Title: Arabidopsis thaliana At5g17670 (GPI inositol-deacylase) [AT5G17670]

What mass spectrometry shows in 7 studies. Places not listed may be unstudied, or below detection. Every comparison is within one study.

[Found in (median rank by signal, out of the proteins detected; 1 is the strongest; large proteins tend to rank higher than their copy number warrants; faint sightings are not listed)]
* shoot | no. 2200 of 3700 (1 study)
* leaf | no. 2500 of 3700 (2 studies, 2100 to 2800)

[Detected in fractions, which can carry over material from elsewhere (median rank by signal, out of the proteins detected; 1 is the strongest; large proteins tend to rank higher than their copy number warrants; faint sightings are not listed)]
* shoot, thylakoids | no. 620 of 2600 (1 study)

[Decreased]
* ciaf1-1 mutant vs wild type Col-0 [leaves of mature rosette of Arabidopsis thaliana]: 1.4-fold (n=2)
* 150 mM NaCl for 2 days vs untreated, in Col-0 [seedlings of Arabidopsis thaliana Col-0]: 2.7-fold (n=3)

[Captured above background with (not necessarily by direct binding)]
* 5PCP-InsP5 bead pull-down vs control beads [shoots of 3-week-old Arabidopsis thaliana seedlings]: quantified only in InsP7 analog beads (n=2)